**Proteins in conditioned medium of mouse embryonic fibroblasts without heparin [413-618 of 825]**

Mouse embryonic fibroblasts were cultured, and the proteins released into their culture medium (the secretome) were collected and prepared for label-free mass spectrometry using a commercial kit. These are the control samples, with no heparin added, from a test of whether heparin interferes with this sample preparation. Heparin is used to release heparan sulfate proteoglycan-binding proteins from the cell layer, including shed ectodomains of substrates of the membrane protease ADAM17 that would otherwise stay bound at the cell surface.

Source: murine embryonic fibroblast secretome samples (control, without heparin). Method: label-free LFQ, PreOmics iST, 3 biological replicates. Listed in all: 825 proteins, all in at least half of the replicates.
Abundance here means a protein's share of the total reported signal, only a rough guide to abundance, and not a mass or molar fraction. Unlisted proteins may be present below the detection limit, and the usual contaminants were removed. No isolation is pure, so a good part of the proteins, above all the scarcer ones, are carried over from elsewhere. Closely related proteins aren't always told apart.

gene	protein	amount (%)	seen_in	annotated_in
Pcbp2	Poly(rC)-binding protein 2	0.037	3/3	nucleus and cytoplasm
Acly	ATP-citrate synthase	0.037	3/3	cytoplasm and cytosol
Vat1	Synaptic vesicle membrane protein VAT-1 homolog	0.037	3/3	cytoplasm and mitochondrion
Syncrip	Heterogeneous nuclear ribonucleoprotein Q	0.037	3/3	nucleus and nucleoplasm
Khsrp	Far upstream element-binding protein 2	0.036	3/3	nucleus and cytoplasm
Cnksr3	Connector enhancer of kinase suppressor of ras 3	0.036	2/3	cytoplasm and apical cell membrane
Phpt1	14 kDa phosphohistidine phosphatase	0.036	3/3	cytoplasm
Adsl	Adenylosuccinate lyase	0.036	3/3	
Olfml3	Olfactomedin-like protein 3	0.036	3/3	secreted
Erp44	Endoplasmic reticulum resident protein 44	0.035	3/3	endoplasmic reticulum
Crk	Adapter molecule crk	0.035	3/3	cytoplasm and cell membrane
Eif3g	Eukaryotic translation initiation factor 3 subunit G	0.035	3/3	cytoplasm and nucleus
Capzb	F-actin-capping protein subunit beta	0.035	3/3	cytoplasm and cytoskeleton
Mxra8	Matrix remodeling-associated protein 8	0.035	3/3	cell membrane and cell junction
Bin1	Myc box-dependent-interacting protein 1	0.034	3/3	nucleus and cytoplasm
Man2b2	Epididymis-specific alpha-mannosidase	0.034	2/3	secreted
Basp1	Brain acid soluble protein 1	0.034	3/3	cell membrane and cell projection
Capns1	Calpain small subunit 1	0.034	3/3	cytoplasm and cell membrane
Hspa13	Heat shock 70 kDa protein 13	0.034	3/3	microsome and endoplasmic reticulum
Uap1l1	UDP-N-acetylhexosamine pyrophosphorylase-like protein 1	0.034	3/3	
Psmb2	Proteasome subunit beta type-2	0.034	3/3	cytoplasm and nucleus
Ftl1	Ferritin light chain 1	0.034	3/3	cytoplasm and cytoplasmic vesicle
Cct3	T-complex protein 1 subunit gamma	0.034	3/3	cytoplasm
Acot7	Cytosolic acyl coenzyme A thioester hydrolase	0.034	3/3	cytoplasm and cytosol
Rps20	Small ribosomal subunit protein uS10	0.033	2/3	cytoplasm
Arpc1b	Actin-related protein 2/3 complex subunit 1B	0.033	3/3	cytoplasm and cytoskeleton
Suox	Sulfite oxidase, mitochondrial	0.033	3/3	mitochondrion
Arpc2	Actin-related protein 2/3 complex subunit 2	0.033	3/3	cytoplasm and cytoskeleton
Ptpa	Serine/threonine-protein phosphatase 2A activator	0.033	3/3	cytoplasm and nucleus
Cct7	T-complex protein 1 subunit eta	0.033	3/3	cytoplasm
Cnn3	Calponin-3	0.032	3/3	
Gnptg	N-acetylglucosamine-1-phosphotransferase subunit gamma	0.032	3/3	secreted and Golgi
Naxe	NAD(P)H-hydrate epimerase	0.032	3/3	mitochondrion and secreted
Akr1b1	Aldo-keto reductase family 1 member B1	0.032	3/3	cytoplasm
Pcmt1	Protein-L-isoaspartate(D-aspartate) O-methyltransferase	0.032	3/3	cytoplasm and cytosol
Me1	NADP-dependent malic enzyme	0.032	3/3	cytoplasm
Cct4	T-complex protein 1 subunit delta	0.032	3/3	cytoplasm and melanosome
Phgdh	D-3-phosphoglycerate dehydrogenase	0.032	3/3	
Mcm2	DNA replication licensing factor MCM2	0.032	3/3	nucleus and chromosome
Cand1	Cullin-associated NEDD8-dissociated protein 1	0.032	3/3	cytoplasm and nucleus
Pcdhgc3	Protocadherin gamma-C3	0.031	3/3	
Pgp	Glycerol-3-phosphate phosphatase	0.031	3/3	
Aco2	Aconitate hydratase, mitochondrial	0.031	2/3	mitochondrion
Tbcb	Tubulin-folding cofactor B	0.031	3/3	cytoplasm and cytoskeleton
Rcc2	Protein RCC2	0.031	3/3	nucleus and nucleolus
Vps26a	Vacuolar protein sorting-associated protein 26A	0.031	3/3	cytoplasm and endosome membrane
Sephs1	Selenide, water dikinase 1	0.031	3/3	cell membrane and nucleus
Mcm3	DNA replication licensing factor MCM3	0.031	3/3	nucleus and chromosome
Sae1	SUMO-activating enzyme subunit 1	0.031	3/3	nucleus
Psme2	Proteasome activator complex subunit 2	0.03	3/3	
Ubqln1	Ubiquilin-1	0.03	3/3	nucleus and cytoplasm
Akr1a1	Aldo-keto reductase family 1 member A1	0.03	3/3	cytoplasm and cytosol
Cd14	Monocyte differentiation antigen CD14	0.03	3/3	cell membrane and secreted
Psmd2	26S proteasome non-ATPase regulatory subunit 2	0.03	3/3	
Shmt2	Serine hydroxymethyltransferase, mitochondrial	0.03	3/3	mitochondrion and cytoplasm
Got2	Aspartate aminotransferase, mitochondrial	0.03	3/3	mitochondrion and cell membrane
Ttll12	Tubulin--tyrosine ligase-like protein 12	0.03	3/3	cytoplasm and midbody
Uchl3/Uchl4	Ubiquitin carboxyl-terminal hydrolase isozyme L3	0.03	3/3	cytoplasm
Dctn2	Dynactin subunit 2	0.03	3/3	cytoplasm and cytoskeleton
Thop1	Thimet oligopeptidase	0.029	3/3	cytoplasm
Rars1	Arginine--tRNA ligase, cytoplasmic	0.029	3/3	cytoplasm and cytosol
Rsu1	Ras suppressor protein 1	0.029	3/3	
Blmh	Bleomycin hydrolase	0.029	3/3	cytoplasm and cytoplasmic granule
Fbn1	Fibrillin-1	0.029	3/3	secreted and extracellular space
Sf3a1	Splicing factor 3A subunit 1	0.029	3/3	nucleus
Golm1	Golgi membrane protein 1	0.029	3/3	Golgi
Olfml2b	Olfactomedin-like protein 2B	0.029	3/3	secreted
Cant1	Soluble calcium-activated nucleotidase 1	0.029	3/3	endoplasmic reticulum and Golgi
Pdcd6ip	Programmed cell death 6-interacting protein	0.029	3/3	cytoplasm and cytosol
Coro1b	Coronin-1B	0.029	3/3	cytoplasm and cytoskeleton
Hexa	Beta-hexosaminidase subunit alpha	0.029	3/3	lysosome
Cct5	T-complex protein 1 subunit epsilon	0.028	3/3	cytoplasm and cytoskeleton
Rab1a/Rab1b	Ras-related protein Rab-1A	0.028	3/3	Golgi and endoplasmic reticulum
Eloc	Elongin-C	0.028	2/3	nucleus
Pitpna	Phosphatidylinositol transfer protein alpha isoform	0.028	2/3	cytoplasm and nucleus
Adam17	Disintegrin and metalloproteinase domain-containing protein 17	0.028	3/3	cell membrane and secreted
Ddb1	DNA damage-binding protein 1	0.028	3/3	cytoplasm and nucleus
Cops3	COP9 signalosome complex subunit 3	0.028	3/3	cytoplasm and nucleus
Acp1	Low molecular weight phosphotyrosine protein phosphatase	0.028	2/3	cytoplasm
Crkl	Crk-like protein	0.028	3/3	
Ehd1	EH domain-containing protein 1	0.028	3/3	recycling endosome membrane and early endosome membrane
Psmd13	26S proteasome non-ATPase regulatory subunit 13	0.028	3/3	
Clns1a	Methylosome subunit pICln	0.028	3/3	cytoplasm and cytosol
Hspa9	Stress-70 protein, mitochondrial	0.027	3/3	mitochondrion and nucleus
Cops4	COP9 signalosome complex subunit 4	0.027	3/3	cytoplasm and nucleus
Col6a3	Collagen alpha-3(VI) chain	0.027	3/3	
Ahcy	Adenosylhomocysteinase	0.027	3/3	cytoplasm and melanosome
Txnrd1	Thioredoxin reductase 1, cytoplasmic	0.027	3/3	cytoplasm
Lasp1	LIM and SH3 domain protein 1	0.027	3/3	cytoplasm and cell cortex
Aplp2	Amyloid beta precursor like protein 2	0.027	3/3	cell membrane and nucleus
Copb1	Coatomer subunit beta	0.027	3/3	cytoplasm and Golgi
Hnrnpu	Heterogeneous nuclear ribonucleoprotein U	0.027	3/3	nucleus and chromosome
Tiprl	TIP41-like protein	0.027	3/3	cytoplasm
Cdc42	Cell division control protein 42 homolog	0.027	3/3	cell membrane and midbody
Etf1	Eukaryotic peptide chain release factor subunit 1	0.027	3/3	cytoplasm
Aars1	Alanine--tRNA ligase, cytoplasmic	0.027	3/3	cytoplasm and nucleus
Cmpk1	UMP-CMP kinase	0.027	2/3	nucleus and cytoplasm
Usp5	Ubiquitin carboxyl-terminal hydrolase 5	0.027	3/3	cytoplasm and stress granule
Get3	ATPase GET3	0.026	3/3	cytoplasm and endoplasmic reticulum
Serpini1	Neuroserpin	0.026	3/3	secreted and cytoplasmic vesicle
Ybx1/Ybx2/Ybx3	Y-box-binding protein 1	0.026	2/3	cytoplasm and nucleus
Gsr	Glutathione reductase, mitochondrial	0.026	3/3	mitochondrion and cytoplasm
St13	Hsc70-interacting protein	0.026	3/3	cytoplasm
Ppp1ca/Ppp1cb	Serine/threonine-protein phosphatase PP1-alpha catalytic subunit	0.026	3/3	cytoplasm and nucleus
Niban2	Protein Niban 2	0.026	3/3	cytoplasm and cytosol
Adprh	ADP-ribosylhydrolase ARH1	0.026	3/3	
Atxn10	Ataxin-10	0.026	3/3	cytoplasm and perinuclear region
Lap3	Cytosol aminopeptidase	0.026	3/3	cytoplasm
Sri	Sorcin	0.026	2/3	cytoplasm and sarcoplasmic reticulum membrane
Psmd11	26S proteasome non-ATPase regulatory subunit 11	0.026	3/3	
Pdia6	Protein disulfide-isomerase A6	0.026	3/3	endoplasmic reticulum and cell membrane
Omd	Osteomodulin	0.025	3/3	secreted and extracellular space
Nes	Nestin	0.025	3/3	
Cycs/Cyct	Cytochrome c, somatic	0.025	2/3	mitochondrion
Gba1	Lysosomal acid glucosylceramidase	0.025	3/3	lysosome
Snrpd3	Small nuclear ribonucleoprotein Sm D3	0.025	3/3	cytoplasm and cytosol
Pin4	Peptidyl-prolyl cis-trans isomerase NIMA-interacting 4	0.025	3/3	nucleus and nucleolus
Nasp	Nuclear autoantigenic sperm protein	0.025	3/3	cytoplasm and nucleus
Sil1	Nucleotide exchange factor SIL1	0.025	3/3	endoplasmic reticulum
Cops5	COP9 signalosome complex subunit 5	0.025	3/3	cytoplasm and cytosol
U2af2	Splicing factor U2AF 65 kDa subunit	0.025	2/3	nucleus
Pdgfd	Platelet-derived growth factor D	0.025	3/3	secreted
Fam3c	Protein FAM3C	0.025	3/3	secreted and cytoplasmic vesicle
Eif2s1	Eukaryotic translation initiation factor 2 subunit 1	0.025	3/3	cytoplasm and stress granule
Ids	Iduronate 2-sulfatase	0.025	3/3	lysosome
Ccdc80	Coiled-coil domain-containing protein 80	0.024	3/3	secreted and extracellular space
Gars1	Glycine--tRNA ligase	0.024	3/3	cytoplasm and mitochondrion
Sh3bgrl	Adapter Sh3bgrl	0.024	3/3	cytoplasm and cytosol
Rps15a	Small ribosomal subunit protein uS8	0.024	3/3	cytoplasm and nucleus
Asns	Asparagine synthetase [glutamine-hydrolyzing]	0.024	3/3	
Ak2	Adenylate kinase 2, mitochondrial	0.024	3/3	mitochondrion
Npepps	Puromycin-sensitive aminopeptidase	0.024	3/3	cytoplasm and cytosol
Snd1	Staphylococcal nuclease domain-containing protein 1	0.024	3/3	cytoplasm and nucleus
Npm1	Nucleophosmin	0.024	2/3	nucleus and nucleolus
Dnph1	5-hydroxymethyl-dUMP N-hydrolase	0.023	3/3	cytoplasm and nucleus
Dynlrb1	Dynein light chain roadblock-type 1	0.023	3/3	cytoplasm and cytoskeleton
Wdr77	Methylosome protein WDR77	0.023	3/3	nucleus and cytoplasm
Aga	N(4)-(beta-N-acetylglucosaminyl)-L-asparaginase	0.023	3/3	lysosome
Gdi1	Rab GDP dissociation inhibitor alpha	0.023	3/3	cytoplasm and Golgi
Arpc4	Actin-related protein 2/3 complex subunit 4	0.023	3/3	cytoplasm and cytoskeleton
Ly75	Lymphocyte antigen 75	0.023	3/3	membrane
Nap1l1	Nucleosome assembly protein 1-like 1	0.023	3/3	nucleus and cytoplasm
Myg1	MYG1 exonuclease	0.023	3/3	nucleus and nucleoplasm
Btf3	Transcription factor BTF3	0.023	3/3	cytoplasm and nucleus
Thbs3	Thrombospondin-3	0.022	3/3	
Man2a1	Alpha-mannosidase 2	0.022	3/3	Golgi
Rps4x	Small ribosomal subunit protein eS4	0.022	3/3	cytoplasm and nucleus
Bpnt1	3'(2'),5'-bisphosphate nucleotidase 1	0.022	3/3	
Rps3	Small ribosomal subunit protein uS3	0.022	3/3	cytoplasm and nucleus
Hprt1	Hypoxanthine-guanine phosphoribosyltransferase	0.022	2/3	cytoplasm
Apeh	Acylamino-acid-releasing enzyme	0.022	3/3	cytoplasm
Cuta	Protein CutA	0.022	3/3	
Gask1b	Golgi-associated kinase 1B	0.022	3/3	Golgi
Ap2b1	AP-2 complex subunit beta	0.022	3/3	cell membrane and membrane
B4gat1	Beta-1,4-glucuronyltransferase 1	0.022	2/3	Golgi
Emilin1	EMILIN-1	0.022	3/3	secreted and extracellular space
Impa1	Inositol monophosphatase 1	0.022	2/3	cytoplasm
Tpd52	Tumor protein D52	0.022	2/3	
Ptk7	Inactive tyrosine-protein kinase 7	0.022	3/3	membrane and cell junction
Crtap	Cartilage-associated protein	0.022	3/3	secreted and extracellular space
Prps1l1	ribose-phosphate diphosphokinase	0.022	2/3	
Pafah1b3	Platelet-activating factor acetylhydrolase IB subunit alpha1	0.022	3/3	cytoplasm
Vars1	Valine--tRNA ligase	0.021	3/3	
Tsnax	Translin-associated protein X	0.021	3/3	cytoplasm and perinuclear region
Prkcsh	Glucosidase 2 subunit beta	0.021	3/3	endoplasmic reticulum
Set	Protein SET	0.021	3/3	cytoplasm and cytosol
Nampt	Nicotinamide phosphoribosyltransferase	0.021	3/3	nucleus and cytoplasm
Tfrc	Transferrin receptor protein 1	0.021	3/3	cell membrane and melanosome
Ptpn11	Tyrosine-protein phosphatase non-receptor type 11	0.021	3/3	cytoplasm
Sod2	Superoxide dismutase [Mn], mitochondrial	0.021	3/3	mitochondrion
Impdh2	Inosine-5'-monophosphate dehydrogenase 2	0.021	3/3	cytoplasm and nucleus
Ap1b1	AP-1 complex subunit beta-1	0.021	3/3	cytoplasmic vesicle and clathrin-coated vesicle membrane
Mtap	S-methyl-5'-thioadenosine phosphorylase	0.021	3/3	cytoplasm and nucleus
Clic4	Chloride intracellular channel protein 4	0.021	2/3	cytoplasm and cytoskeleton
Axl	Tyrosine-protein kinase receptor UFO	0.021	3/3	cell membrane
Dync1i2	Cytoplasmic dynein 1 intermediate chain 2	0.02	2/3	cytoplasm and cytoskeleton
Mapk1	Mitogen-activated protein kinase 1	0.02	3/3	cytoplasm and cytoskeleton
Rps19	Small ribosomal subunit protein eS19	0.02	2/3	cytoplasm and nucleus
Aprt	Adenine phosphoribosyltransferase	0.02	3/3	cytoplasm
Hspd1	60 kDa heat shock protein, mitochondrial	0.02	3/3	mitochondrion
Galc	Galactocerebrosidase	0.02	3/3	lysosome
Flrt2	Leucine-rich repeat transmembrane protein FLRT2	0.02	3/3	cell membrane and endoplasmic reticulum
Lsm3	U6 snRNA-associated Sm-like protein LSm3	0.02	3/3	nucleus
Ostf1	Osteoclast-stimulating factor 1	0.02	3/3	cytoplasm
Puf60	Poly(U)-binding-splicing factor PUF60	0.02	3/3	nucleus
Mrc2	C-type mannose receptor 2	0.02	3/3	membrane
Hdhd2	Haloacid dehalogenase-like hydrolase domain-containing protein 2	0.02	3/3	
Vwa1	von Willebrand factor A domain-containing protein 1	0.019	3/3	secreted and extracellular space
Sf3b3	Splicing factor 3B subunit 3	0.019	3/3	nucleus
Rps9	Small ribosomal subunit protein uS4	0.019	3/3	cytoplasm and nucleus
Rnh1	Ribonuclease inhibitor	0.019	3/3	cytoplasm and nucleus
Itgb1	Integrin beta-1	0.019	3/3	cell membrane and cell projection
Tgfbr3	Transforming growth factor beta receptor type 3	0.019	3/3	cell membrane and secreted
Eprs1	Bifunctional glutamate/proline--tRNA ligase	0.019	3/3	cytoplasm and cytosol
Mcm7	DNA replication licensing factor MCM7	0.019	3/3	nucleus and chromosome
Hmox2	Heme oxygenase 2	0.019	3/3	microsome membrane and endoplasmic reticulum
Man1a1	Mannosyl-oligosaccharide 1,2-alpha-mannosidase IA	0.019	3/3	Golgi
Cope	Coatomer subunit epsilon	0.019	3/3	cytoplasm and Golgi
Cast	Calpastatin	0.019	3/3	
Smu1	WD40 repeat-containing protein SMU1	0.019	3/3	cytoplasm and nucleus
Casp3	Caspase-3	0.019	3/3	cytoplasm
Mix23	Protein MIX23	0.019	2/3	
Pfdn2	Prefoldin subunit 2	0.019	3/3	nucleus and cytoplasm
Ppm1f	Protein phosphatase 1F	0.019	3/3	
Eif2a	Eukaryotic translation initiation factor 2A	0.019	3/3	
Btd	Biotinidase	0.019	3/3	secreted and extracellular space